**ATP5MF (ATP synthase F(0) complex subunit f, mitochondrial), Bos taurus**

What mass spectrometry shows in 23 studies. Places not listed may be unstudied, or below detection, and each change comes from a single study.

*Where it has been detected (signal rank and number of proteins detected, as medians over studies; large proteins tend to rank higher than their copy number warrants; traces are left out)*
sperm — #110 of 1700 (3 studies, 100 to 190)
granulosa cells — #280 of 4100 (1 study)
cumulus cells — #480 of 2100 (1 study)
longissimus thoracis muscle — #260 of 600 (1 study)
kidney — #1100 of 5200 (1 study)
endometrial epithelial cells — #640 of 1700 (1 study)
cerebral cortex — #590 of 1200 (1 study)
8-12 cell embryo — #720 of 1600 (1 study)
skeletal muscle — #580 of 940 (1 study)
blastocyst — #920 of 2200 (2 studies, 800 to 1000)
anterior pituitary — #1300 of 3800 (1 study)
embryo — #930 of 1700 (1 study)
myoblasts — #1700 of 4800 (1 study)
corpus luteum — #1000 of 1700 (1 study)
4-6 cell embryo — #990 of 1600 (1 study)
milk somatic cells — #950 of 1500 (1 study)
rumen epithelium — #2000 of 3000 (1 study)

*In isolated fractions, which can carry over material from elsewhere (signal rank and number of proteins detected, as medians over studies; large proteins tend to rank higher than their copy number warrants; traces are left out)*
heart, mitochondria — #11 of 3500 (1 study)
retinal rod outer segment discs, membranes — #18 of 380 (1 study)
rod outer segments, membranes — #620 of 2900 (1 study)

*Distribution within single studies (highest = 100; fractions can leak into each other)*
oviduct decellularized extracellular matrix 100, ovarian cortex decellularized extracellular matrix 57, ovarian medulla decellularized extracellular matrix 40, endometrium decellularized extracellular matrix 38

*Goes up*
corpus luteum of German Fleckvieh dairy cows; pregnancy month 1-2 vs estrous cycle day 8-12: 1.6× (n=8)

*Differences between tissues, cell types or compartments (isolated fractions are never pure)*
Bos taurus decellularized extracellular matrix; endometrium vs oviduct: 2.3× lower (n=10)
insoluble fraction of lens cortex fiber cells from bovine lenses; outer cortex region 2 vs inner cortex: 5.9× higher (n=4)